Caenorhabditis elegans Y46E12BL.2a (NUC173 domain-containing protein)

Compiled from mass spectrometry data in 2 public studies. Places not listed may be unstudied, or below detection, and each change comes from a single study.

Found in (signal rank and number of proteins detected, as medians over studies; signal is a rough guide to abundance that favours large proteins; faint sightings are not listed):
  L4 larva  rank 1800 of 6000 (1 study)
  whole body  rank 2500 of 5800 (2 studies, 1500 to 3500)

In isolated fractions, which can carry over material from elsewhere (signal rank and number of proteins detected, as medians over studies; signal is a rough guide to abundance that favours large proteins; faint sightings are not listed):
  L4 larva, mitochondria  rank 1300 of 5900 (1 study)